## SPAC5H10.10, Putative NADPH dehydrogenase C5H10.10, Schizosaccharomyces pombe

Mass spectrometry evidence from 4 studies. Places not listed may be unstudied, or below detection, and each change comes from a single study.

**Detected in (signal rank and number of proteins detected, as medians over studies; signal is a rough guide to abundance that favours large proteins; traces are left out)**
* cultured cells [no. 620 of 2400 (3 studies, 510 to 770)]

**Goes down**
* thiamine (6 h, slp1 repression) vs 0 h — fission yeast p41-nmt1:slp1 cells grown in EMM — 1.5x (n=4)
* phosphate-free medium for 24 h vs before starvation — Schizosaccharomyces pombe whole-cell lysates — 1.3x